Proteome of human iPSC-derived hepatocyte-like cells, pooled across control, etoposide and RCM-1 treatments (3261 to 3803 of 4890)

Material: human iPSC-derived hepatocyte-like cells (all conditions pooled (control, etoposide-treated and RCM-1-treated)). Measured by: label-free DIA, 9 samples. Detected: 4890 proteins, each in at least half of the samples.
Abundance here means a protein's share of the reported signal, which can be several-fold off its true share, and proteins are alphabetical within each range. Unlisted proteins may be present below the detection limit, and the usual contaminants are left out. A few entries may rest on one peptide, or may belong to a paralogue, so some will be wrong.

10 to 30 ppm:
* AACS, Acetoacetyl-CoA synthetase
* AAK1, AP2-associated protein kinase 1
* AAMP, Angio-associated migratory cell protein
* ABCB10, ATP-binding cassette sub-family B member 10, mitochondrial
* ABCC4, ATP-binding cassette sub-family C member 4
* ABHD17B, Alpha/beta hydrolase domain-containing protein 17B
* ABHD4, (Lyso)-N-acylphosphatidylethanolamine lipase
* ABR, Active breakpoint cluster region-related protein
* ACBD5, Acyl-CoA-binding domain-containing protein 5
* ACOT11, Acyl-coenzyme A thioesterase 11
* ACSF3, Malonate--CoA ligase ACSF3, mitochondrial
* ACSL4, Long-chain-fatty-acid--CoA ligase 4
* ACTR1B, Beta-centractin
* AEBP1, Adipocyte enhancer-binding protein 1
* AGFG2, Arf-GAP domain and FG repeat-containing protein 2
* AGO2, Protein argonaute-2
* AGPAT2, 1-acyl-sn-glycerol-3-phosphate acyltransferase beta
* AIDA, Axin interactor, dorsalization-associated protein
* AKAP7, A-kinase anchor protein 7 isoform gamma
* AKAP8L, A-kinase anchor protein 8-like
* AKT1, RAC-alpha serine/threonine-protein kinase
* AKT1S1, Proline-rich AKT1 substrate 1
* AKTIP, AKT-interacting protein
* AMPD3, AMP deaminase 3
* ANGPTL6, Angiopoietin-related protein 6
* ANK3, Ankyrin-3
* ANKRD1, Ankyrin repeat domain-containing protein 1
* ANKRD17, Ankyrin repeat domain-containing protein 17
* ANXA13, Annexin A13
* AP1G2, AP-1 complex subunit gamma-like 2
* APH1A, Gamma-secretase subunit APH-1A
* AQR, RNA helicase aquarius
* ARAF, Serine/threonine-protein kinase A-Raf
* ARHGAP18, Rho GTPase-activating protein 18
* ARHGAP35, Rho GTPase-activating protein 35
* ARHGAP5, Rho GTPase-activating protein 5
* ARHGEF5, Rho guanine nucleotide exchange factor 5
* ARMC1, Armadillo repeat-containing protein 1
* ARMC6, Armadillo repeat-containing protein 6
* ARPIN, Arpin
* ASH2L, Set1/Ash2 histone methyltransferase complex subunit ASH2
* ASMTL, Probable bifunctional dTTP/UTP pyrophosphatase/methyltransferase protein
* ATG12, Ubiquitin-like protein ATG12
* ATG14, Beclin 1-associated autophagy-related key regulator
* ATG7, Ubiquitin-like modifier-activating enzyme ATG7
* ATG9A, Autophagy-related protein 9A
* ATL1, Atlastin-1
* ATP5PF, ATP synthase peripheral stalk subunit F6, mitochondrial
* ATP6V0A2, V-type proton ATPase 116 kDa subunit a 2
* ATPAF1, ATP synthase mitochondrial F1 complex assembly factor 1
* ATRN, Attractin
* ATXN2, Ataxin-2
* AUH, Methylglutaconyl-CoA hydratase, mitochondrial
* B4GAT1, Beta-1,4-glucuronyltransferase 1
* BAIAP2L1, BAR/IMD domain-containing adapter protein 2-like 1
* BCKDHA, 2-oxoisovalerate dehydrogenase subunit alpha, mitochondrial
* BCS1L, Mitochondrial chaperone BCS1
* BID, BH3-interacting domain death agonist
* BLOC1S4, Biogenesis of lysosome-related organelles complex 1 subunit 4
* BMS1, Ribosome biogenesis protein BMS1 homolog
* BOP1, Ribosome biogenesis protein BOP1
* BYSL, Bystin
* C11orf68, UPF0696 protein C11orf68
* C11orf98, Uncharacterized protein C11orf98
* C19orf12, Protein C19orf12
* C8orf82, UPF0598 protein C8orf82
* CA3, Carbonic anhydrase 3
* CBFB, Core-binding factor subunit beta
* CBR4, 3-oxoacyl-[acyl-carrier-protein] reductase
* CBX1, Chromobox protein homolog 1
* CC2D1A, Coiled-coil and C2 domain-containing protein 1A
* CCDC124, Coiled-coil domain-containing protein 124
* CCDC134, Coiled-coil domain-containing protein 134
* CCDC197, Uncharacterized protein CCDC197
* CCDC51, Mitochondrial potassium channel
* CDC73, Parafibromin
* CDH11, Cadherin-11
* CDK4, Cyclin-dependent kinase 4
* CEP85L, Centrosomal protein of 85 kDa-like
* CEPT1, Choline/ethanolaminephosphotransferase 1
* CERS5, Ceramide synthase 5
* CETN2, Centrin-2
* CHD2, Chromodomain-helicase-DNA-binding protein 2
* CHMP4A, Charged multivesicular body protein 4a
* CHMP7, Charged multivesicular body protein 7
* CHPF, Chondroitin sulfate synthase 2
* CLN8, Protein CLN8
* CLPB, Mitochondrial disaggregase
* CLUH, Clustered mitochondria protein homolog
* CNOT9, CCR4-NOT transcription complex subunit 9
* COG3, Conserved oligomeric Golgi complex subunit 3
* COG4, Conserved oligomeric Golgi complex subunit 4
* COG8, Conserved oligomeric Golgi complex subunit 8
* COIL, Coilin
* COLEC12, Collectin-12
* COMMD10, COMM domain-containing protein 10
* COMMD2, COMM domain-containing protein 2
* COMMD3, COMM domain-containing protein 3
* COMMD4, COMM domain-containing protein 4
* COMMD9, COMM domain-containing protein 9
* COPS7A, COP9 signalosome complex subunit 7a
* COPS7B, COP9 signalosome complex subunit 7b
* COX7C, Cytochrome c oxidase subunit 7C, mitochondrial
* CPA2, Carboxypeptidase A2
* CPSF1, Cleavage and polyadenylation specificity factor subunit 1
* CROT, Peroxisomal carnitine O-octanoyltransferase
* CSK, Tyrosine-protein kinase CSK
* CTBP2, C-terminal-binding protein 2
* CXCL14, C-X-C motif chemokine 14
* DCAF7, DDB1- and CUL4-associated factor 7
* DCT, L-dopachrome tautomerase
* DDB2, DNA damage-binding protein 2
* DENND10, DENN domain-containing protein 10
* DENR, Density-regulated protein
* DHRS11, Dehydrogenase/reductase SDR family member 11
* DHRS3, Short-chain dehydrogenase/reductase 3
* DHX29, ATP-dependent RNA helicase DHX29
* DHX30, ATP-dependent RNA helicase DHX30
* DHX32, Putative pre-mRNA-splicing factor ATP-dependent RNA helicase DHX32
* DHX58, ATP-dependent RNA helicase DHX58
* DLGAP4, Disks large-associated protein 4
* DNASE1L1, Deoxyribonuclease-1-like 1
* DOCK5, Dedicator of cytokinesis protein 5
* DOLK, Dolichol kinase
* DRAM2, DNA damage-regulated autophagy modulator protein 2
* DTD1, D-aminoacyl-tRNA deacylase 1
* DTNA, Dystrobrevin alpha
* DTX3L, E3 ubiquitin-protein ligase DTX3L
* DUT, Deoxyuridine 5'-triphosphate nucleotidohydrolase, mitochondrial
* DVL2, Segment polarity protein dishevelled homolog DVL-2
* EIF2B5, Translation initiation factor eIF2B subunit epsilon
* ELAC2, Zinc phosphodiesterase ELAC protein 2
* ELP3, Elongator complex protein 3
* EMC4, ER membrane protein complex subunit 4
* EML2, Echinoderm microtubule-associated protein-like 2
* ENDOG, Endonuclease G, mitochondrial
* ENPP4, Bis(5'-adenosyl)-triphosphatase ENPP4
* ENY2, Transcription and mRNA export factor ENY2
* EPN2, Epsin-2
* ERAP2, Endoplasmic reticulum aminopeptidase 2
* ERCC6, DNA excision repair protein ERCC-6
* ERO1B, ERO1-like protein beta
* EXD2, Exonuclease 3'-5' domain-containing protein 2
* EXOC8, Exocyst complex component 8
* F2, Prothrombin
* FAM174B, Membrane protein FAM174B
* FAM210A, Protein FAM210A
* FAN1, Fanconi-associated nuclease 1
* FARP2, FERM, ARHGEF and pleckstrin domain-containing protein 2
* FAS, Tumor necrosis factor receptor superfamily member 6
* FBLIM1, Filamin-binding LIM protein 1
* FLAD1, FAD synthase
* FLT1, Vascular endothelial growth factor receptor 1
* FMNL2, Formin-like protein 2
* FOXRED1, FAD-dependent oxidoreductase domain-containing protein 1
* FTCD, Formimidoyltransferase-cyclodeaminase
* GBP2, Guanylate-binding protein 2
* GDAP1, Ganglioside-induced differentiation-associated protein 1
* GDE1, Glycerophosphodiester phosphodiesterase 1
* GEMIN5, Gem-associated protein 5
* GGA2, ADP-ribosylation factor-binding protein GGA2
* GIT2, ARF GTPase-activating protein GIT2
* GLA, Alpha-galactosidase A
* GLMP, Glycosylated lysosomal membrane protein
* GNL2, Nucleolar GTP-binding protein 2
* GNPNAT1, Glucosamine 6-phosphate N-acetyltransferase
* GPAT4, Glycerol-3-phosphate acyltransferase 4
* GPX6, Glutathione peroxidase 6
* GSK3A, Glycogen synthase kinase-3 alpha
* GSTM1, Glutathione S-transferase Mu 1
* GYG2, Glycogenin-2
* HDDC2, 5'-deoxynucleotidase HDDC2
* HDGFL3, Hepatoma-derived growth factor-related protein 3
* HERC4, Probable E3 ubiquitin-protein ligase HERC4
* HGSNAT, Heparan-alpha-glucosaminide N-acetyltransferase
* HIC2, Hypermethylated in cancer 2 protein
* HIP1R, Huntingtin-interacting protein 1-related protein
* HMGN4, High mobility group nucleosome-binding domain-containing protein 4
* HMOX1, Heme oxygenase 1
* HSDL1, Inactive hydroxysteroid dehydrogenase-like protein 1
* HSP90B2P, Putative endoplasmin-like protein
* HSPA14, Heat shock 70 kDa protein 14
* HSPA2, Heat shock-related 70 kDa protein 2
* HTATSF1, 17S U2 SnRNP complex component HTATSF1
* IAH1, Isoamyl acetate-hydrolyzing esterase 1 homolog
* IFT25, Intraflagellar transport protein 25 homolog
* IGF1R, Insulin-like growth factor 1 receptor
* IGLV5-39, Immunoglobulin lambda variable 5-39
* IL18, Interleukin-18
* IL1RAP, Interleukin-1 receptor accessory protein
* IMP3, U3 small nucleolar ribonucleoprotein protein IMP3
* IMPDH1, Inosine-5'-monophosphate dehydrogenase 1
* INPP5F, Phosphatidylinositide phosphatase SAC2
* INPPL1, Phosphatidylinositol 3,4,5-trisphosphate 5-phosphatase 2
* INTS11, Integrator complex subunit 11
* INTS3, Integrator complex subunit 3
* IPO11, Importin-11
* ITCH, E3 ubiquitin-protein ligase Itchy homolog
* ITGB4, Integrin beta-4
* IWS1, Protein IWS1 homolog
* KCMF1, E3 ubiquitin-protein ligase KCMF1
* KCTD21, BTB/POZ domain-containing protein KCTD21
* KDM1A, Lysine-specific histone demethylase 1A
* KIAA2013, Uncharacterized protein KIAA2013
* KIFBP, KIF-binding protein
* KIRREL1, Kin of IRRE-like protein 1
* KLC4, Kinesin light chain 4
* KPNA1, Importin subunit alpha-5
* KPNA2, Importin subunit alpha-1
* KPNA6, Importin subunit alpha-7
* KRR1, KRR1 small subunit processome component homolog
* L2HGDH, L-2-hydroxyglutarate dehydrogenase, mitochondrial
* LARP7, La-related protein 7
* LARS2, Leucine--tRNA ligase, mitochondrial
* LDAF1, Lipid droplet assembly factor 1
* LGALS8, Galectin-8
* LHFPL2, LHFPL tetraspan subfamily member 2 protein
* LIG3, DNA ligase 3
* LOXL2, Lysyl oxidase homolog 2
* LRRC47, Leucine-rich repeat-containing protein 47
* LRRC57, Leucine-rich repeat-containing protein 57
* LRRC8A, Volume-regulated anion channel subunit LRRC8A
* LRRFIP2, Leucine-rich repeat flightless-interacting protein 2
* LSM12, Protein LSM12
* LUC7L, Putative RNA-binding protein Luc7-like 1
* LXN, Latexin
* LYAR, Cell growth-regulating nucleolar protein
* LZTFL1, Leucine zipper transcription factor-like protein 1
* MAGED1, Melanoma-associated antigen D1
* MAN1A2, Mannosyl-oligosaccharide 1,2-alpha-mannosidase IB
* MAP1A, Microtubule-associated protein 1A
* MAP1S, Microtubule-associated protein 1S
* MAP3K4, Mitogen-activated protein kinase kinase kinase 4
* MAPK13, Mitogen-activated protein kinase 13
* MAPK8IP3, C-Jun-amino-terminal kinase-interacting protein 3
* MARCHF5, E3 ubiquitin-protein ligase MARCHF5
* MARCKSL1, MARCKS-related protein
* MAT1A, S-adenosylmethionine synthase isoform type-1
* MEGF10, Multiple epidermal growth factor-like domains protein 10
* MELTF, Melanotransferrin
* MEMO1, Protein MEMO1
* MFN2, Mitofusin-2
* MFSD8, Major facilitator superfamily domain-containing protein 8
* MIA2, Melanoma inhibitory activity protein 2
* MICAL2, [F-actin]-monooxygenase MICAL2
* MICALL1, MICAL-like protein 1
* MINDY3, Ubiquitin carboxyl-terminal hydrolase MINDY-3
* MMAA, Methylmalonic aciduria type A protein, mitochondrial
* MOSPD1, Motile sperm domain-containing protein 1
* MPI, Mannose-6-phosphate isomerase
* MPRIP, Myosin phosphatase Rho-interacting protein
* MROH1, Maestro heat-like repeat-containing protein family member 1
* MRPL13, Large ribosomal subunit protein uL13m
* MRPL14, Large ribosomal subunit protein uL14m
* MRPL2, Large ribosomal subunit protein uL2m
* MRPL20, Large ribosomal subunit protein bL20m
* MRPL23, Large ribosomal subunit protein uL23m
* MRPL28, Large ribosomal subunit protein bL28m
* MRPL4, Large ribosomal subunit protein uL4m
* MRPL44, Large ribosomal subunit protein mL44
* MRPL49, Large ribosomal subunit protein mL49
* MRPL53, Large ribosomal subunit protein mL53
* MRPL9, Large ribosomal subunit protein bL9m
* MRPS15, Small ribosomal subunit protein uS15m
* MRPS33, Small ribosomal subunit protein mS33
* MSH6, DNA mismatch repair protein Msh6
* MT-CO3, Cytochrome c oxidase subunit 3
* MT-ND1, NADH-ubiquinone oxidoreductase chain 1
* MTARC2, Mitochondrial amidoxime reducing component 2
* MTFP1, Mitochondrial fission process protein 1
* MTMR6, Phosphatidylinositol-3,5-bisphosphate 3-phosphatase MTMR6
* MTR, Methionine synthase
* MTREX, Exosome RNA helicase MTR4
* MYBPC1, Myosin-binding protein C, slow-type
* MYL6B, Myosin light chain 6B
* MYO5B, Unconventional myosin-Vb
* MYO9B, Unconventional myosin-IXb
* MZT2A, Mitotic-spindle organizing protein 2A
* NAA10, N-alpha-acetyltransferase 10
* NAA25, N-alpha-acetyltransferase 25, NatB auxiliary subunit
* NAA35, N-alpha-acetyltransferase 35, NatC auxiliary subunit
* NAA50, N-alpha-acetyltransferase 50
* NCBP2, Nuclear cap-binding protein subunit 2
* NCEH1, Neutral cholesterol ester hydrolase 1
* NCK2, Cytoplasmic protein NCK2
* NCKIPSD, NCK-interacting protein with SH3 domain
* NDUFB1, NADH dehydrogenase [ubiquinone] 1 beta subcomplex subunit 1
* NDUFB11, NADH dehydrogenase [ubiquinone] 1 beta subcomplex subunit 11, mitochondrial
* NDUFB6, NADH dehydrogenase [ubiquinone] 1 beta subcomplex subunit 6
* NDUFB7, NADH dehydrogenase [ubiquinone] 1 beta subcomplex subunit 7
* NDUFB8, NADH dehydrogenase [ubiquinone] 1 beta subcomplex subunit 8, mitochondrial
* NDUFC2, NADH dehydrogenase [ubiquinone] 1 subunit C2
* NEDD4, E3 ubiquitin-protein ligase NEDD4
* NEK9, Serine/threonine-protein kinase Nek9
* NFKB2, Nuclear factor NF-kappa-B p100 subunit
* NFS1, Cysteine desulfurase
* NFU1, NFU1 iron-sulfur cluster scaffold homolog, mitochondrial
* NIPBL, Nipped-B-like protein
* NLRX1, NLR family member X1
* NOL6, Nucleolar protein 6
* NOP16, Nucleolar protein 16
* NOTCH2, Neurogenic locus notch homolog protein 2
* NPEPL1, Probable aminopeptidase NPEPL1
* NRM, Nurim
* NSUN5, 28S rRNA (cytosine-C(5))-methyltransferase
* NT5C, 5'(3')-deoxyribonucleotidase, cytosolic type
* NTMT1, N-terminal Xaa-Pro-Lys N-methyltransferase 1
* NTPCR, Cancer-related nucleoside-triphosphatase
* NUBP1, Cytosolic Fe-S cluster assembly factor NUBP1
* NUDT4B, Diphosphoinositol polyphosphate phosphohydrolase NUDT4B
* NUP35, Nucleoporin NUP35
* OCRL, Inositol polyphosphate 5-phosphatase OCRL
* ODAD4, Outer dynein arm-docking complex subunit 4
* OGT, UDP-N-acetylglucosamine--peptide N-acetylglucosaminyltransferase 110 kDa subunit
* OR52R1, Olfactory receptor 52R1
* OR6C2, Olfactory receptor 6C2
* OSBPL10, Oxysterol-binding protein-related protein 10
* OSBPL2, Oxysterol-binding protein-related protein 2
* OTULIN, Ubiquitin thioesterase otulin
* OTULINL, Inactive ubiquitin thioesterase OTULINL
* OXSM, 3-oxoacyl-[acyl-carrier-protein] synthase, mitochondrial
* P3H2, Prolyl 3-hydroxylase 2
* PALM, Paralemmin-1
* PANX1, Pannexin-1
* PARP14, Protein mono-ADP-ribosyltransferase PARP14
* PARP4, Protein mono-ADP-ribosyltransferase PARP4
* PARS2, Probable proline--tRNA ligase, mitochondrial
* PCCA, Propionyl-CoA carboxylase alpha chain, mitochondrial
* PCDH20, Protocadherin-20
* PCOLCE, Procollagen C-endopeptidase enhancer 1
* PDLIM3, PDZ and LIM domain protein 3
* PDS5A, Sister chromatid cohesion protein PDS5 homolog A
* PDS5B, Sister chromatid cohesion protein PDS5 homolog B
* PFDN4, Prefoldin subunit 4
* PGPEP1, Pyroglutamyl-peptidase 1
* PGS1, CDP-diacylglycerol--glycerol-3-phosphate 3-phosphatidyltransferase, mitochondrial
* PIK3C2A, Phosphatidylinositol 4-phosphate 3-kinase C2 domain-containing subunit alpha
* PIP4K2B, Phosphatidylinositol 5-phosphate 4-kinase type-2 beta
* PITHD1, PITH domain-containing protein 1
* PITX2, Pituitary homeobox 2
* PKP3, Plakophilin-3
* PLAA, Phospholipase A-2-activating protein
* PLCD3, 1-phosphatidylinositol 4,5-bisphosphate phosphodiesterase delta-3
* PLD1, Phospholipase D1
* PLEKHG3, Pleckstrin homology domain-containing family G member 3
* PLPP6, Polyisoprenoid diphosphate/phosphate phosphohydrolase PLPP6
* PLSCR1, Phospholipid scramblase 1
* PLXNA1, Plexin-A1
* PLXNA3, Plexin-A3
* PLXNB1, Plexin-B1
* PNPLA8, Calcium-independent phospholipase A2-gamma
* POLR1C, DNA-directed RNA polymerases I and III subunit RPAC1
* POLR2E, DNA-directed RNA polymerases I, II, and III subunit RPABC1
* PPAT, Amidophosphoribosyltransferase
* PPM1F, Protein phosphatase 1F
* PPM1L, Protein phosphatase 1L
* PPP1R10, Serine/threonine-protein phosphatase 1 regulatory subunit 10
* PPP1R11, E3 ubiquitin-protein ligase PPP1R11
* PPP1R9B, Neurabin-2
* PPP2R5A, Serine/threonine-protein phosphatase 2A 56 kDa regulatory subunit alpha isoform
* PPP2R5C, Serine/threonine-protein phosphatase 2A 56 kDa regulatory subunit gamma isoform
* PPP4R3A, Serine/threonine-protein phosphatase 4 regulatory subunit 3A
* PRKACB, cAMP-dependent protein kinase catalytic subunit beta
* PRP4K, Serine/threonine-protein kinase PRP4 homolog
* PRPF38A, Pre-mRNA-splicing factor 38A
* PRPF6, Pre-mRNA-processing factor 6
* PSMG2, Proteasome assembly chaperone 2
* PSMG4, Proteasome assembly chaperone 4
* PTBP3, Polypyrimidine tract-binding protein 3
* PTGFRN, Prostaglandin F2 receptor negative regulator
* PTPMT1, Phosphatidylglycerophosphatase and protein-tyrosine phosphatase 1
* PUM1, Pumilio homolog 1
* PWP2, Periodic tryptophan protein 2 homolog
* PYCR3, Pyrroline-5-carboxylate reductase 3
* QPCTL, Glutaminyl-peptide cyclotransferase-like protein
* RAB11A, Ras-related protein Rab-11A
* RAB11FIP1, Rab11 family-interacting protein 1
* RAB11FIP5, Rab11 family-interacting protein 5
* RAB27A, Ras-related protein Rab-27A
* RAB29, Ras-related protein Rab-7L1
* RAB2B, Ras-related protein Rab-2B
* RABGAP1, Rab GTPase-activating protein 1
* RABGEF1, Rab5 GDP/GTP exchange factor
* RABL6, Rab-like protein 6
* RAP2A, Ras-related protein Rap-2a
* RARS2, Probable arginine--tRNA ligase, mitochondrial
* RASA1, Ras GTPase-activating protein 1
* RBFOX2, RNA binding protein fox-1 homolog 2
* RBM12B, RNA-binding protein 12B
* RBM47, RNA-binding protein 47
* RCBTB2, RCC1 and BTB domain-containing protein 2
* RELCH, RAB11-binding protein RELCH
* RETREG2, Reticulophagy regulator 2
* RFTN1, Raftlin
* RIMOC1, RAB7A-interacting MON1-CCZ1 complex subunit 1
* RINT1, RAD50-interacting protein 1
* RNF170, E3 ubiquitin-protein ligase RNF170
* RNF213, E3 ubiquitin-protein ligase RNF213
* RRP1B, Ribosomal RNA processing protein 1 homolog B
* RUSF1, RUS family member 1
* SARAF, Store-operated calcium entry-associated regulatory factor
* SCPEP1, Retinoid-inducible serine carboxypeptidase
* SDHD, Succinate dehydrogenase [ubiquinone] cytochrome b small subunit, mitochondrial
* SDR39U1, Epimerase family protein SDR39U1
* SEC16A, Protein transport protein Sec16A
* SEC24B, Protein transport protein Sec24B
* SELENOI, Ethanolaminephosphotransferase 1
* SELENOT, Thioredoxin reductase-like selenoprotein T
* SERPINE3, Serpin E3
* SERPING1, Plasma protease C1 inhibitor
* SESTD1, SEC14 domain and spectrin repeat-containing protein 1
* SETD3, Actin-histidine N-methyltransferase
* SH3BP4, SH3 domain-binding protein 4
* SH3GLB2, Endophilin-B2
* SI, Sucrase-isomaltase, intestinal
* SLC27A2, Long-chain fatty acid transport protein 2
* SLC35E1, Solute carrier family 35 member E1
* SLC35F2, Solute carrier family 35 member F2
* SLC39A1, Zinc transporter ZIP1
* SLC4A7, Sodium bicarbonate cotransporter 3
* SLC5A6, Sodium-dependent multivitamin transporter
* SLC9A1, Sodium/hydrogen exchanger 1
* SLFN11, Schlafen family member 11
* SLIT3, Slit homolog 3 protein
* SMAD9, Mothers against decapentaplegic homolog 9
* SMARCD2, SWI/SNF-related matrix-associated actin-dependent regulator of chromatin subfamily D member 2
* SMC1A, Structural maintenance of chromosomes protein 1A
* SMG9, Nonsense-mediated mRNA decay factor SMG9
* SMYD5, Protein-lysine N-trimethyltransferase SMYD5
* SNX17, Sorting nexin-17
* SNX24, Sorting nexin-24
* SORBS1, Sorbin and SH3 domain-containing protein 1
* SORBS2, Sorbin and SH3 domain-containing protein 2
* SPAG1, Sperm-associated antigen 1
* SPECC1L, Cytospin-A
* SPG21, Maspardin
* SPPL2A, Signal peptide peptidase-like 2A
* SPPL2B, Signal peptide peptidase-like 2B
* SPR, Sepiapterin reductase
* SRA1, Steroid receptor RNA activator 1
* STAG2, Cohesin subunit SA-2
* STAT6, Signal transducer and activator of transcription 6
* STK11IP, Serine/threonine-protein kinase 11-interacting protein
* STK3, Serine/threonine-protein kinase 3
* STX16, Syntaxin-16
* STX4, Syntaxin-4
* STX6, Syntaxin-6
* STX8, Syntaxin-8
* STXBP1, Syntaxin-binding protein 1
* SUMF1, Formylglycine-generating enzyme
* SUMO1, Small ubiquitin-related modifier 1
* SUN2, SUN domain-containing protein 2
* SUPT5H, Transcription elongation factor SPT5
* SUPT6H, Transcription elongation factor SPT6
* SUSD2, Sushi domain-containing protein 2
* SVEP1, Sushi, von Willebrand factor type A, EGF and pentraxin domain-containing protein 1
* SVIL, Supervillin
* TACSTD2, Tumor-associated calcium signal transducer 2
* TAP1, Antigen peptide transporter 1
* TATDN1, Deoxyribonuclease TATDN1
* TBC1D13, TBC1 domain family member 13
* TBC1D9B, TBC1 domain family member 9B
* TBCE, Tubulin-specific chaperone E
* TCOF1, Treacle protein
* TFPI, Tissue factor pathway inhibitor
* TGFB2, Transforming growth factor beta-2 proprotein
* TGFBR3, Transforming growth factor beta receptor type 3
* THOC1, THO complex subunit 1
* THOC6, THO complex subunit 6
* THOC7, THO complex subunit 7
* TIMM13, Mitochondrial import inner membrane translocase subunit Tim13
* TLCD4, TLC domain-containing protein 4
* TMED3, Transmembrane emp24 domain-containing protein 3
* TMEM160, Transmembrane protein 160
* TMEM164, Transmembrane protein 164
* TMEM181, Transmembrane protein 181
* TMEM185A, Transmembrane protein 185A
* TMEM35B, Transmembrane protein 35B
* TMEM50A, Transmembrane protein 50A
* TMEM9, Proton-transporting V-type ATPase complex assembly regulator TMEM9
* TMX3, Protein disulfide-isomerase TMX3
* TNPO3, Transportin-3
* TOMM34, Mitochondrial import receptor subunit TOM34
* TOP2B, DNA topoisomerase 2-beta
* TOR4A, Torsin-4A
* TPK1, Thiamine pyrophosphokinase 1
* TPMT, Thiopurine S-methyltransferase
* TPRKB, EKC/KEOPS complex subunit TPRKB
* TPST1, Protein-tyrosine sulfotransferase 1
* TPTE2P1, Putative phosphatidylinositol 3,4,5-trisphosphate 3-phosphatase TPTE2P1
* TRAF3IP3, TRAF3-interacting JNK-activating modulator
* TRAPPC1, Trafficking protein particle complex subunit 1
* TRIM21, E3 ubiquitin-protein ligase TRIM21
* TRIM71, E3 ubiquitin-protein ligase TRIM71
* TRIO, Triple functional domain protein
* TRIOBP, TRIO and F-actin-binding protein
* TRIP11, Thyroid receptor-interacting protein 11
* TRIP12, E3 ubiquitin-protein ligase TRIP12
* TRMT1L, tRNA (guanine(27)-N(2))-dimethyltransferase
* TSPAN15, Tetraspanin-15
* TYMP, Thymidine phosphorylase
* UBA5, Ubiquitin-like modifier-activating enzyme 5
* UBE2J1, Ubiquitin-conjugating enzyme E2 J1
* UBE2R2, Ubiquitin-conjugating enzyme E2 R2
* UBL5, Ubiquitin-like protein 5
* UBL7, Ubiquitin-like protein 7
* UBXN7, UBX domain-containing protein 7
* UFSP2, Ufm1-specific protease 2
* UNQ6494/PRO21346, Putative uncharacterized protein UNQ6494/PRO21346
* UQCC1, Ubiquinol-cytochrome c reductase complex assembly factor 1
* USE1, Vesicle transport protein USE1
* USP30, Ubiquitin carboxyl-terminal hydrolase 30
* UTP18, U3 small nucleolar RNA-associated protein 18 homolog
* UTP4, U3 small nucleolar RNA-associated protein 4 homolog
* VPS25, Vacuolar protein-sorting-associated protein 25
* VPS28, Vacuolar protein sorting-associated protein 28 homolog
* VPS36, Vacuolar protein-sorting-associated protein 36
* VPS41, Vacuolar protein sorting-associated protein 41 homolog
* VPS50, Syndetin
* VPS53, Vacuolar protein sorting-associated protein 53 homolog
* VTCN1, V-set domain-containing T-cell activation inhibitor 1
* VWA1, von Willebrand factor A domain-containing protein 1
* VWA8, von Willebrand factor A domain-containing protein 8
* WASHC2C, WASH complex subunit 2C
* WBP11, WW domain-binding protein 11
* WDR12, Ribosome biogenesis protein WDR12
* WDR13, WD repeat-containing protein 13
* WDR3, WD repeat-containing protein 3
* WDR37, WD repeat-containing protein 37
* WDR46, WD repeat-containing protein 46
* WDR74, WD repeat-containing protein 74
* WNT5A, Protein Wnt-5a
* XPO5, Exportin-5
* YME1L1, ATP-dependent zinc metalloprotease YME1L1
* ZC3HAV1L, Zinc finger CCCH-type antiviral protein 1-like
* ZCCHC3, Zinc finger CCHC domain-containing protein 3
* ZFYVE16, Zinc finger FYVE domain-containing protein 16
* ZNF185, Zinc finger protein 185
* ZNF326, DBIRD complex subunit ZNF326
* ZW10, Centromere/kinetochore protein zw10 homolog

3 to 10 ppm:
* BROX, BRO1 domain-containing protein BROX
* TDRD7, Tudor domain-containing protein 7
* USP15, Ubiquitin carboxyl-terminal hydrolase 15